## AIFM1 (Apoptosis inducing factor mitochondria associated 1) in Felis catus

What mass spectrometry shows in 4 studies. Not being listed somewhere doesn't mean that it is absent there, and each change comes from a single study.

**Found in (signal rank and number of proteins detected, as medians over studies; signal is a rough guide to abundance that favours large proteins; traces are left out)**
- renal cortex; #110 of 2600 (1 study)
- renal medulla; #160 of 2400 (1 study)
- oocytes; #200 of 3200 (1 study)
- skeletal muscle; #380 of 2100 (1 study)
- brain; #580 of 1300 (1 study)
- connective tissue; #1100 of 1800 (1 study)